== Escherichia coli proteins captured by immobilized DXP synthase locked with an activity-based probe ==

DXP synthase (DXPS) condenses pyruvate and glyceraldehyde 3-phosphate into 1-deoxy-D-xylulose 5-phosphate, the entry point to isoprenoid biosynthesis and a precursor of thiamine and pyridoxal phosphate. ABP 1 is an acetyl phosphonate probe that reacts covalently in the thiamine diphosphate active site. It locks the enzyme as a closed dimer and carries a handle for immobilization. E. coli DXPS–ABP 1 adducts on beads were incubated with E. coli MG1655 lysate and compared with biotin control beads.

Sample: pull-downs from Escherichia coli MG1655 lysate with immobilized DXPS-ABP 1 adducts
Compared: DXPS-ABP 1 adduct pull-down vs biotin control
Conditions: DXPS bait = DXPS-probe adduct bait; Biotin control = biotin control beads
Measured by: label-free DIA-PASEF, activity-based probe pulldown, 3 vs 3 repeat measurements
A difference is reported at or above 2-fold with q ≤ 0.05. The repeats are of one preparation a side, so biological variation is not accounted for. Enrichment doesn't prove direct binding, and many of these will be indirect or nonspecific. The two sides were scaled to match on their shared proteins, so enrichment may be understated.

Of 1605 proteins tested, 290 were enriched.

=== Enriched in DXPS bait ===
dxs (1-deoxy-D-xylulose-5-phosphate synthase) [P77488]: 1800-fold, 3/3 agree; ygiW (Protein YgiW) [P0ADU5]: 49-fold, 3/3 agree; nnr (Bifunctional NAD(P)H-hydrate repair enzyme Nnr) [P31806]: 47-fold, 3/3 agree; rplL (Large ribosomal subunit protein bL12) [P0A7K2]: 34-fold, 3/3 agree; hemB (Delta-aminolevulinic acid dehydratase) [P0ACB2]: 31-fold, 3/3 agree; arcB (Aerobic respiration control sensor protein ArcB) [P0AEC3]: 20-fold, 3/3 agree; yihD (Protein YihD) [P0ADP9]: 16-fold, 3/3 agree; exbD (Biopolymer transport protein ExbD) [P0ABV2]: 16-fold, 3/3 agree; ybaB (Nucleoid-associated protein YbaB) [P0A8B5]: 15-fold, 3/3 agree; cysH (Phosphoadenosine 5'-phosphosulfate reductase) [P17854]: 12-fold, 3/3 agree; rpmF (Large ribosomal subunit protein bL32) [P0A7N4]: 11-fold, 3/3 agree; yfgM (Ancillary SecYEG translocon subunit) [P76576]: 10-fold, 3/3 agree; grxD (Glutaredoxin 4) [P0AC69]: 10-fold, 3/3 agree; narP (Nitrate/nitrite response regulator protein NarP) [P31802]: 9.7-fold, 3/3 agree; mmuM (Homocysteine S-methyltransferase) [Q47690]: 9.1-fold, 3/3 agree; ibpB (Small heat shock protein IbpB) [P0C058]: 8.8-fold, 3/3 agree; yqgE (UPF0301 protein YqgE) [P0A8W5]: 8.3-fold, 3/3 agree; ihfA (Integration host factor subunit alpha) [P0A6X7]: 8.2-fold, 3/3 agree; lipB (Octanoyltransferase) [P60720]: 8-fold, 3/3 agree; yiiS (UPF0381 protein YiiS) [P32162]: 7.7-fold, 3/3 agree; ybeL (Uncharacterized protein YbeL) [P0AAT9]: 7.1-fold, 3/3 agree; ybgI (GTP cyclohydrolase 1 type 2 homolog) [P0AFP6]: 6.9-fold, 3/3 agree.
zapG (Z-ring associated protein G) [P0ADW3]: 6.9-fold, 3/3 agree; tgt (Queuine tRNA-ribosyltransferase) [P0A847]: 6.8-fold, 3/3 agree; sdaA (L-serine dehydratase 1) [P16095]: 6.8-fold, 3/3 agree; ibpA (Small heat shock protein IbpA) [P0C054]: 6.7-fold, 3/3 agree; pyrC (Dihydroorotase) [P05020]: 6.7-fold, 3/3 agree; uspF (Universal stress protein F) [P37903]: 6.6-fold, 3/3 agree; yacC (Uncharacterized protein YacC) [P0AA95]: 6.5-fold, 3/3 agree; slyD (FKBP-type peptidyl-prolyl cis-trans isomerase SlyD) [P0A9K9]: 6.4-fold, 3/3 agree; hisH (Imidazole glycerol phosphate synthase subunit HisH) [P60595]: 6.3-fold, 3/3 agree; bolA (DNA-binding transcriptional regulator BolA) [P0ABE2]: 6.3-fold, 3/3 agree; fabZ (3-hydroxyacyl-[acyl-carrier-protein] dehydratase FabZ) [P0A6Q6]: 6.3-fold, 3/3 agree; clpS (ATP-dependent Clp protease adapter protein ClpS) [P0A8Q6]: 5.7-fold, 3/3 agree; iscU (Iron-sulfur cluster assembly scaffold protein IscU) [P0ACD4]: 5.6-fold, 3/3 agree; hdeB (Acid stress chaperone HdeB) [P0AET2]: 5.6-fold, 3/3 agree; bcsZ (Endoglucanase) [P37651]: 5.6-fold, 3/3 agree; tatA (Sec-independent protein translocase protein TatA) [P69428]: 5.6-fold, 3/3 agree; elaB (Protein ElaB) [P0AEH5]: 5.5-fold, 3/3 agree; ribE (6,7-dimethyl-8-ribityllumazine synthase) [P61714]: 5.5-fold, 3/3 agree; murE (UDP-N-acetylmuramoyl-L-alanyl-D-glutamate--2,6-diaminopimelate ligase) [P22188]: 5.4-fold, 3/3 agree; mazF (Endoribonuclease toxin MazF) [P0AE70]: 5.4-fold, 3/3 agree; xerD (Tyrosine recombinase XerD) [P0A8P8]: 5.3-fold, 3/3 agree; ybeD (UPF0250 protein YbeD) [P0A8J4]: 5.3-fold, 3/3 agree.
ribB (3,4-dihydroxy-2-butanone 4-phosphate synthase) [P0A7J0]: 5.3-fold, 3/3 agree; yhhW (Quercetin 2,3-dioxygenase) [P46852]: 5.2-fold, 3/3 agree; ymdB (O-acetyl-ADP-ribose deacetylase) [P0A8D6]: 5.2-fold, 3/3 agree; aceA (Isocitrate lyase) [P0A9G6]: 4.8-fold, 3/3 agree; yqjH (NADPH-dependent ferric-chelate reductase) [Q46871]: 4.8-fold, 3/3 agree; roxA (Ribosomal protein uL16 3-hydroxylase) [P27431]: 4.8-fold, 3/3 agree; hslJ (Heat shock protein HslJ) [P52644]: 4.7-fold, 3/3 agree; prc (Tail-specific protease) [P23865]: 4.7-fold, 3/3 agree; nuoE (NADH-quinone oxidoreductase subunit E) [P0AFD1]: 4.7-fold, 3/3 agree; sodB (Superoxide dismutase [Fe]) [P0AGD3]: 4.6-fold, 3/3 agree; glgA (Glycogen synthase) [P0A6U8]: 4.6-fold, 3/3 agree; grpE (Protein GrpE) [P09372]: 4.6-fold, 3/3 agree; aroG (Phospho-2-dehydro-3-deoxyheptonate aldolase, Phe-sensitive) [P0AB91]: 4.5-fold, 3/3 agree; fruB (Multiphosphoryl transfer protein) [P69811]: 4.5-fold, 3/3 agree; uspG (Universal stress protein UP12) [P39177]: 4.4-fold, 3/3 agree; kch (Voltage-gated potassium channel Kch) [P31069]: 4.4-fold, 3/3 agree; rplD (Large ribosomal subunit protein uL4) [P60723]: 4.4-fold, 3/3 agree; yhbO (Protein/nucleic acid deglycase 2) [P45470]: 4.4-fold, 3/3 agree; cspE (Cold shock-like protein CspE) [P0A972]: 4.3-fold, 3/3 agree; ivy (Inhibitor of vertebrate lysozyme) [P0AD59]: 4.3-fold, 3/3 agree; rpsM (Small ribosomal subunit protein uS13) [P0A7S9]: 4.3-fold, 3/3 agree; pdxY (Pyridoxal kinase PdxY) [P77150]: 4.2-fold, 3/3 agree.
ybbA (Uncharacterized ABC transporter ATP-binding protein YbbA) [P0A9T8]: 4.2-fold, 3/3 agree; yihI (Der GTPase-activating protein YihI) [P0A8H6]: 4.2-fold, 3/3 agree; rplM (Large ribosomal subunit protein uL13) [P0AA10]: 4.2-fold, 3/3 agree; yggL (Uncharacterized protein YggL) [P38521]: 4.2-fold, 3/3 agree; msrP (Protein-methionine-sulfoxide reductase catalytic subunit MsrP) [P76342]: 4.2-fold, 3/3 agree; trxA (Thioredoxin 1) [P0AA25]: 4.1-fold, 3/3 agree; gluQ (Glutamyl-Q tRNA(Asp) synthetase) [P27305]: 4.1-fold, 3/3 agree; oxyR (DNA-binding transcriptional dual regulator OxyR) [P0ACQ4]: 4.1-fold, 3/3 agree; hycA (Formate hydrogenlyase regulatory protein HycA) [P0AEV4]: 4-fold, 3/3 agree; ytfB (Cell division protein YtfB) [P39310]: 4-fold, 3/3 agree; adhP (Alcohol dehydrogenase, propanol-preferring) [P39451]: 3.9-fold, 3/3 agree; zur (Zinc uptake regulation protein) [P0AC51]: 3.9-fold, 3/3 agree; nadA (Quinolinate synthase) [P11458]: 3.9-fold, 2/2 agree; hmp (Flavohemoprotein) [P24232]: 3.9-fold, 3/3 agree; deoB (Phosphopentomutase) [P0A6K6]: 3.9-fold, 3/3 agree; lptB (Lipopolysaccharide export system ATP-binding protein LptB) [P0A9V1]: 3.8-fold, 3/3 agree; minE (Cell division topological specificity factor) [P0A734]: 3.8-fold, 3/3 agree; rpsR (Small ribosomal subunit protein bS18) [P0A7T7]: 3.8-fold, 3/3 agree; frmR (Transcriptional repressor FrmR) [P0AAP3]: 3.8-fold, 3/3 agree; ubiK (Ubiquinone biosynthesis accessory factor UbiK) [Q46868]: 3.8-fold, 3/3 agree; yhiI (Uncharacterized protein YhiI) [P37626]: 3.7-fold, 3/3 agree; purB (Adenylosuccinate lyase) [P0AB89]: 3.7-fold, 3/3 agree.
ydcH (Uncharacterized protein YdcH) [P0ACW6]: 3.7-fold, 3/3 agree; ybaY (Uncharacterized lipoprotein YbaY) [P77717]: 3.7-fold, 3/3 agree; rplR (Large ribosomal subunit protein uL18) [P0C018]: 3.7-fold, 3/3 agree; dnaK (Chaperone protein DnaK) [P0A6Y8]: 3.6-fold, 3/3 agree; msrC (Free methionine-R-sulfoxide reductase) [P76270]: 3.6-fold, 3/3 agree; ssb (Single-stranded DNA-binding protein) [P0AGE0]: 3.6-fold, 3/3 agree; csrA (Carbon storage regulator) [P69913]: 3.5-fold, 3/3 agree; creA (Protein CreA) [P0AE91]: 3.5-fold, 3/3 agree; racR (DNA-binding transcriptional repressor RacR) [P76062]: 3.5-fold, 3/3 agree; rpsF (Small ribosomal subunit protein bS6) [P02358]: 3.5-fold, 3/3 agree; yajI (Uncharacterized lipoprotein YajI) [P46122]: 3.5-fold, 2/2 agree; rpmA (Large ribosomal subunit protein bL27) [P0A7L8]: 3.5-fold, 3/3 agree; hns (DNA-binding protein H-NS) [P0ACF8]: 3.5-fold, 3/3 agree; argB (Acetylglutamate kinase) [P0A6C8]: 3.4-fold, 3/3 agree; sra (Stationary-phase-induced ribosome-associated protein) [P68191]: 3.4-fold, 3/3 agree; ypfJ (Uncharacterized protein YpfJ) [P64429]: 3.4-fold, 3/3 agree; rpoE (ECF RNA polymerase sigma-E factor) [P0AGB6]: 3.4-fold, 3/3 agree; tolB (Tol-Pal system protein TolB) [P0A855]: 3.4-fold, 3/3 agree; rpoZ (DNA-directed RNA polymerase subunit omega) [P0A800]: 3.3-fold, 3/3 agree; rplU (Large ribosomal subunit protein bL21) [P0AG48]: 3.3-fold, 3/3 agree; pspA (Phage shock protein A) [P0AFM6]: 3.3-fold, 3/3 agree; loiP (Metalloprotease LoiP) [P25894]: 3.3-fold, 3/3 agree.
fepB (Ferric enterobactin-binding periplasmic protein FepB) [P0AEL6]: 3.3-fold, 3/3 agree; gmhA (Phosphoheptose isomerase) [P63224]: 3.3-fold, 3/3 agree; rplX (Large ribosomal subunit protein uL24) [P60624]: 3.2-fold, 3/3 agree; metQ (D-methionine-binding lipoprotein MetQ) [P28635]: 3.2-fold, 3/3 agree; yiiQ (Uncharacterized protein YiiQ) [P32160]: 3.2-fold, 3/3 agree; fabI (Enoyl-[acyl-carrier-protein] reductase [NADH] FabI) [P0AEK4]: 3.2-fold, 3/3 agree; glsA1 (Glutaminase 1) [P77454]: 3.2-fold, 3/3 agree; rpsS (Small ribosomal subunit protein uS19) [P0A7U3]: 3.2-fold, 3/3 agree; nanR (HTH-type transcriptional repressor NanR) [P0A8W0]: 3.2-fold, 3/3 agree; rpmC (Large ribosomal subunit protein uL29) [P0A7M6]: 3.1-fold, 3/3 agree; rplY (Large ribosomal subunit protein bL25) [P68919]: 3.1-fold, 3/3 agree; dcrB (Inner membrane lipoprotein DcrB) [P0AEE1]: 3.1-fold, 3/3 agree; dnaB (Replicative DNA helicase DnaB) [P0ACB0]: 3.1-fold, 3/3 agree; surE (5'/3'-nucleotidase SurE) [P0A840]: 3.1-fold, 3/3 agree; frdB (Fumarate reductase iron-sulfur subunit) [P0AC47]: 3.1-fold, 3/3 agree; entD (Enterobactin synthase component D) [P19925]: 3-fold, 2/2 agree; rplB (Large ribosomal subunit protein uL2) [P60422]: 3-fold, 3/3 agree; deoR (Deoxyribose operon repressor) [P0ACK5]: 3-fold, 3/3 agree; chbB (PTS system N,N'-diacetylchitobiose-specific EIIB component) [P69795]: 3-fold, 3/3 agree; rpmH (Large ribosomal subunit protein bL34) [P0A7P5]: 3-fold, 3/3 agree; moaB (Molybdenum cofactor biosynthesis protein B) [P0AEZ9]: 3-fold, 3/3 agree; cspC (Cold shock-like protein CspC) [P0A9Y6]: 3-fold, 3/3 agree.
yfeX (Dye-decolorizing peroxidase YfeX) [P76536]: 3-fold, 3/3 agree; mlaA (Intermembrane phospholipid transport system lipoprotein MlaA) [P76506]: 3-fold, 3/3 agree; ydgH (Protein YdgH) [P76177]: 3-fold, 3/3 agree; panC (Pantothenate synthetase) [P31663]: 3-fold, 3/3 agree; galU (UTP--glucose-1-phosphate uridylyltransferase) [P0AEP3]: 3-fold, 3/3 agree; yceB (Uncharacterized lipoprotein YceB) [P0AB26]: 3-fold, 3/3 agree; fbaA (Fructose-bisphosphate aldolase class 2) [P0AB71]: 2.9-fold, 3/3 agree; glnB (Nitrogen regulatory protein P-II 1) [P0A9Z1]: 2.9-fold, 3/3 agree; proS (Proline--tRNA ligase) [P16659]: 2.9-fold, 3/3 agree; mscL (Large-conductance mechanosensitive channel) [P0A742]: 2.9-fold, 3/3 agree; fklB (FKBP-type 22 kDa peptidyl-prolyl cis-trans isomerase) [P0A9L3]: 2.9-fold, 3/3 agree; rpmG (Large ribosomal subunit protein bL33) [P0A7N9]: 2.9-fold, 3/3 agree; nlpI (Lipoprotein NlpI) [P0AFB1]: 2.9-fold, 3/3 agree; iclR (Transcriptional repressor IclR) [P16528]: 2.8-fold, 3/3 agree; rplT (Large ribosomal subunit protein bL20) [P0A7L3]: 2.8-fold, 3/3 agree; aceE (Pyruvate dehydrogenase E1 component) [P0AFG8]: 2.8-fold, 3/3 agree; kdgR (HTH-type transcriptional regulator KdgR) [P76268]: 2.8-fold, 3/3 agree; yrdA (Protein YrdA) [P0A9W9]: 2.8-fold, 3/3 agree; yfhM (Alpha-2-macroglobulin) [P76578]: 2.8-fold, 3/3 agree; kbp (Potassium binding protein Kbp) [P0ADE6]: 2.8-fold, 3/3 agree; htpX (Protease HtpX) [P23894]: 2.8-fold, 3/3 agree; yhbW (Luciferase-like monooxygenase) [P0ADV5]: 2.8-fold, 3/3 agree.
luxS (S-ribosylhomocysteine lyase) [P45578]: 2.8-fold, 3/3 agree; gcvP (Glycine dehydrogenase (decarboxylating)) [P33195]: 2.8-fold, 3/3 agree; hisI (Histidine biosynthesis bifunctional protein HisIE) [P06989]: 2.8-fold, 3/3 agree; cysC (Adenylyl-sulfate kinase) [P0A6J1]: 2.8-fold, 3/3 agree; puuC (NADP/NAD-dependent aldehyde dehydrogenase PuuC) [P23883]: 2.7-fold, 2/2 agree; skp (Chaperone protein Skp) [P0AEU7]: 2.7-fold, 3/3 agree; mprA (Transcriptional repressor MprA) [P0ACR9]: 2.7-fold, 3/3 agree; pckA (Phosphoenolpyruvate carboxykinase (ATP)) [P22259]: 2.7-fold, 2/2 agree; ycfH (Uncharacterized metal-dependent hydrolase YcfH) [P0AFQ7]: 2.7-fold, 3/3 agree; rpsO (Small ribosomal subunit protein uS15) [P0ADZ4]: 2.7-fold, 3/3 agree; lpoB (Penicillin-binding protein activator LpoB) [P0AB38]: 2.7-fold, 3/3 agree; pabA (Aminodeoxychorismate synthase component 2) [P00903]: 2.7-fold, 3/3 agree; rlpA (Endolytic peptidoglycan transglycosylase RlpA) [P10100]: 2.7-fold, 3/3 agree; darP (Dual-action ribosomal maturation protein DarP) [P0A8X0]: 2.7-fold, 3/3 agree; gadC (Glutamate/gamma-aminobutyrate antiporter) [P63235]: 2.7-fold, 3/3 agree; dolP (Outer membrane lipoprotein DolP) [P64596]: 2.7-fold, 3/3 agree; cdh (CDP-diacylglycerol pyrophosphatase) [P06282]: 2.7-fold, 3/3 agree; ftsP (Cell division protein FtsP) [P26648]: 2.6-fold, 3/3 agree; hupA (DNA-binding protein HU-alpha) [P0ACF0]: 2.6-fold, 3/3 agree; gntK (Thermoresistant gluconokinase) [P46859]: 2.6-fold, 3/3 agree; hisD (Histidinol dehydrogenase) [P06988]: 2.6-fold, 3/3 agree; degQ (Periplasmic pH-dependent serine endoprotease DegQ) [P39099]: 2.6-fold, 3/3 agree.
tmaR (Pole-localizer protein TmaR) [P0A8M6]: 2.6-fold, 3/3 agree; aroK (Shikimate kinase 1) [P0A6D7]: 2.6-fold, 3/3 agree; rnt (Ribonuclease T) [P30014]: 2.6-fold, 3/3 agree; pflA (Pyruvate formate-lyase 1-activating enzyme) [P0A9N4]: 2.6-fold, 3/3 agree; ompW (Outer membrane protein W) [P0A915]: 2.6-fold, 3/3 agree; rplC (Large ribosomal subunit protein uL3) [P60438]: 2.6-fold, 3/3 agree; nlpA (Lipoprotein 28) [P04846]: 2.6-fold, 3/3 agree; rplA (Large ribosomal subunit protein uL1) [P0A7L0]: 2.6-fold, 3/3 agree; lsrF (3-hydroxy-5-phosphonooxypentane-2,4-dione thiolase) [P76143]: 2.5-fold, 2/2 agree; msrA (Peptide methionine sulfoxide reductase MsrA) [P0A744]: 2.5-fold, 3/3 agree; pdhR (Pyruvate dehydrogenase complex repressor) [P0ACL9]: 2.5-fold, 3/3 agree; ydfZ (Putative selenoprotein YdfZ) [P64463]: 2.5-fold, 3/3 agree; folE (GTP cyclohydrolase 1) [P0A6T5]: 2.5-fold, 3/3 agree; bamD (Outer membrane protein assembly factor BamD) [P0AC02]: 2.5-fold, 3/3 agree; ridA (2-iminobutanoate/2-iminopropanoate deaminase) [P0AF93]: 2.5-fold, 3/3 agree; znuA (High-affinity zinc uptake system protein ZnuA) [P39172]: 2.5-fold, 3/3 agree; folX (Dihydroneopterin triphosphate 2'-epimerase) [P0AC19]: 2.5-fold, 3/3 agree; copA (Copper-exporting P-type ATPase) [Q59385]: 2.5-fold, 3/3 agree; osmC (Peroxiredoxin OsmC) [P0C0L2]: 2.5-fold, 3/3 agree; sseA (3-mercaptopyruvate sulfurtransferase) [P31142]: 2.5-fold, 3/3 agree; yncE (Uncharacterized protein YncE) [P76116]: 2.5-fold, 3/3 agree; dgoR (Galactonate operon transcriptional repressor) [P31460]: 2.5-fold, 3/3 agree.
prlF (Antitoxin PrlF) [P15373]: 2.5-fold, 3/3 agree; yfhG (Uncharacterized protein YfhG) [P0AD44]: 2.5-fold, 3/3 agree; yceD (Large ribosomal RNA subunit accumulation protein YceD) [P0AB28]: 2.5-fold, 3/3 agree; yajG (Uncharacterized lipoprotein YajG) [P0ADA5]: 2.4-fold, 3/3 agree; bamB (Outer membrane protein assembly factor BamB) [P77774]: 2.4-fold, 3/3 agree; glgB (1,4-alpha-glucan branching enzyme GlgB) [P07762]: 2.4-fold, 3/3 agree; fimH (Type 1 fimbrin D-mannose specific adhesin) [P08191]: 2.4-fold, 3/3 agree; nuoC (NADH-quinone oxidoreductase subunit C/D) [P33599]: 2.4-fold, 3/3 agree; potA (Spermidine/putrescine import ATP-binding protein PotA) [P69874]: 2.4-fold, 3/3 agree; hemX (Protein HemX) [P09127]: 2.4-fold, 3/3 agree; nuoB (NADH-quinone oxidoreductase subunit B) [P0AFC7]: 2.4-fold, 3/3 agree; rpmE (Large ribosomal subunit protein bL31) [P0A7M9]: 2.4-fold, 3/3 agree; tig (Trigger factor) [P0A850]: 2.4-fold, 3/3 agree; rsmJ (Ribosomal RNA small subunit methyltransferase J) [P68567]: 2.4-fold, 3/3 agree; gloC (Hydroxyacylglutathione hydrolase GloC) [P75849]: 2.4-fold, 3/3 agree; smrB (Ribosome rescue factor SmrB) [P0A8B2]: 2.4-fold, 2/2 agree; allR (HTH-type transcriptional repressor AllR) [P0ACN4]: 2.3-fold, 3/3 agree; lexA (LexA repressor) [P0A7C2]: 2.3-fold, 3/3 agree; sppA (Protease 4) [P08395]: 2.3-fold, 3/3 agree; rpsL (Small ribosomal subunit protein uS12) [P0A7S3]: 2.3-fold, 3/3 agree; sucA (2-oxoglutarate dehydrogenase E1 component) [P0AFG3]: 2.3-fold, 3/3 agree; hsdM (Type I restriction enzyme EcoKI methylase subunit) [P08957]: 2.3-fold, 3/3 agree.
ahpC (Alkyl hydroperoxide reductase C) [P0AE08]: 2.3-fold, 3/3 agree; slp (Outer membrane protein Slp) [P37194]: 2.3-fold, 3/3 agree; uidR (HTH-type transcriptional regulator UidR) [P0ACT6]: 2.3-fold, 3/3 agree; yggN (Uncharacterized protein YggN) [P0ADS9]: 2.3-fold, 3/3 agree; tpiA (Triosephosphate isomerase) [P0A858]: 2.3-fold, 3/3 agree; rplP (Large ribosomal subunit protein uL16) [P0ADY7]: 2.3-fold, 3/3 agree; puuR (HTH-type transcriptional regulator PuuR) [P0A9U6]: 2.3-fold, 3/3 agree; gltS (Sodium/glutamate symporter) [P0AER8]: 2.3-fold, 3/3 agree; gmk (Guanylate kinase) [P60546]: 2.3-fold, 3/3 agree; yeaO (Uncharacterized protein YeaO) [P76243]: 2.2-fold, 3/3 agree; ppiD (Periplasmic chaperone PpiD) [P0ADY1]: 2.2-fold, 3/3 agree; pgm (Phosphoglucomutase) [P36938]: 2.2-fold, 3/3 agree; rplJ (Large ribosomal subunit protein uL10) [P0A7J3]: 2.2-fold, 3/3 agree; rpmD (Large ribosomal subunit protein uL30) [P0AG51]: 2.2-fold, 3/3 agree; lpoA (Penicillin-binding protein activator LpoA) [P45464]: 2.2-fold, 3/3 agree; fabH (Beta-ketoacyl-[acyl-carrier-protein] synthase III) [P0A6R0]: 2.2-fold, 3/3 agree; lapB (Lipopolysaccharide assembly protein B) [P0AB58]: 2.2-fold, 3/3 agree; eno (Enolase) [P0A6P9]: 2.2-fold, 3/3 agree; hupB (DNA-binding protein HU-beta) [P0ACF4]: 2.2-fold, 3/3 agree; yffR (Uncharacterized protein YffR) [P76549]: 2.2-fold, 3/3 agree; ubiG (Ubiquinone biosynthesis O-methyltransferase) [P17993]: 2.2-fold, 3/3 agree; wzzB (Chain length determinant protein) [P76372]: 2.2-fold, 3/3 agree.
trpS (Tryptophan--tRNA ligase) [P00954]: 2.2-fold, 3/3 agree; surA (Chaperone SurA) [P0ABZ6]: 2.2-fold, 3/3 agree; dld (Quinone-dependent D-lactate dehydrogenase) [P06149]: 2.2-fold, 3/3 agree; rpsN (Small ribosomal subunit protein uS14) [P0AG59]: 2.2-fold, 3/3 agree; infA (Translation initiation factor IF-1) [P69222]: 2.2-fold, 3/3 agree; mlaD (Intermembrane phospholipid transport system binding protein MlaD) [P64604]: 2.2-fold, 3/3 agree; sufS (Cysteine desulfurase) [P77444]: 2.2-fold, 3/3 agree; rplW (Large ribosomal subunit protein uL23) [P0ADZ0]: 2.2-fold, 3/3 agree; bamA (Outer membrane protein assembly factor BamA) [P0A940]: 2.2-fold, 3/3 agree; yceF (7-methyl-GTP pyrophosphatase) [P0A729]: 2.2-fold, 3/3 agree; pepQ (Xaa-Pro dipeptidase) [P21165]: 2.1-fold, 3/3 agree; fumD (Fumarase D) [P0ACX5]: 2.1-fold, 3/3 agree; ydgA (Protein YdgA) [P77804]: 2.1-fold, 3/3 agree; rplV (Large ribosomal subunit protein uL22) [P61175]: 2.1-fold, 3/3 agree; trpGD (Bifunctional protein TrpGD) [P00904]: 2.1-fold, 3/3 agree; yciF (Protein YciF) [P21362]: 2.1-fold, 3/3 agree; rplI (Large ribosomal subunit protein bL9) [P0A7R1]: 2.1-fold, 3/3 agree; queA (S-adenosylmethionine:tRNA ribosyltransferase-isomerase) [P0A7F9]: 2.1-fold, 3/3 agree; trpA (Tryptophan synthase alpha chain) [P0A877]: 2.1-fold, 3/3 agree; mraZ (Transcriptional regulator MraZ) [P22186]: 2.1-fold, 3/3 agree; rsmC (Ribosomal RNA small subunit methyltransferase C) [P39406]: 2.1-fold, 3/3 agree; pyrD (Dihydroorotate dehydrogenase (quinone)) [P0A7E1]: 2.1-fold, 3/3 agree.
adhE (Bifunctional aldehyde-alcohol dehydrogenase AdhE) [P0A9Q7]: 2.1-fold, 3/3 agree; apaH (Bis(5'-nucleosyl)-tetraphosphatase [symmetrical]) [P05637]: 2.1-fold, 3/3 agree; rplO (Large ribosomal subunit protein uL15) [P02413]: 2.1-fold, 3/3 agree; rpsH (Small ribosomal subunit protein uS8) [P0A7W7]: 2.1-fold, 3/3 agree; rodZ (Cytoskeleton protein RodZ) [P27434]: 2.1-fold, 3/3 agree; yhbP (UPF0306 protein YhbP) [P67762]: 2.1-fold, 3/3 agree; degP (Periplasmic serine endoprotease DegP) [P0C0V0]: 2.1-fold, 3/3 agree; ackA (Acetate kinase) [P0A6A3]: 2-fold, 3/3 agree; yeiR (Zinc chaperone YeiR) [P33030]: 2-fold, 3/3 agree; sohB (Probable protease SohB) [P0AG14]: 2-fold, 3/3 agree; dacC (D-alanyl-D-alanine carboxypeptidase DacC) [P08506]: 2-fold, 3/3 agree; yjgM (Uncharacterized N-acetyltransferase YjgM) [P39337]: 2-fold, 3/3 agree; ompA (Outer membrane protein A) [P0A910]: 2-fold, 3/3 agree; rplQ (Large ribosomal subunit protein bL17) [P0AG44]: 2-fold, 3/3 agree; rpsA (Small ribosomal subunit protein bS1) [P0AG67]: 2-fold, 3/3 agree; proXp-y (Multifunctional Ser/Thr-tRNA deacylase ProXp-y) [P64483]: 2-fold, 3/3 agree; clpP (ATP-dependent Clp protease proteolytic subunit) [P0A6G7]: 2-fold, 3/3 agree; entC (Isochorismate synthase EntC) [P0AEJ2]: 2-fold, 3/3 agree; gshA (Glutamate--cysteine ligase) [P0A6W9]: 2-fold, 3/3 agree.

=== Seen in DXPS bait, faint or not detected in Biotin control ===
grxA (Glutaredoxin 1) [P68688]: 3/3 replicates; astA (Arginine N-succinyltransferase) [P0AE37]: 3/3 replicates; mntR (Transcriptional regulator MntR) [P0A9F1]: 3/3 replicates; yccJ (Uncharacterized protein YccJ) [P0AB14]: 3/3 replicates; tatB (Sec-independent protein translocase protein TatB) [P69425]: 3/3 replicates; yeaR (Uncharacterized protein YeaR) [P64488]: 3/3 replicates; yebG (Uncharacterized protein YebG) [P0ACY9]: 3/3 replicates.

Co-enriched proteins include several ribosomal proteins (bL12, bL32, bL25), the small heat shock proteins IbpA and IbpB, and the universal stress proteins UspF and UspG. Ribosomal proteins and chaperones often bind bead-immobilized proteins nonspecifically, so they are weaker evidence of a specific DXPS partner than metabolic enzymes such as HemB, Nnr or CysH. The three replicates per group are technical repeats, not independent cultures, so the statistics do not capture biological variation.